## Neurospora crassa NCU08604, Nucleoporin Nup159/Nup146 N-terminal domain-containing protein

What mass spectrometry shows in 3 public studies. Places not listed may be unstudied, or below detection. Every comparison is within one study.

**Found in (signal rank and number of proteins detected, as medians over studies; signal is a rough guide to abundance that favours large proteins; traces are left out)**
• conidia | rank 370 of 3600 (1 study)
• mycelium | rank 1200 of 3600 (1 study)
• cultured cells | rank 1500 of 3200 (2 studies, 1100 to 2000)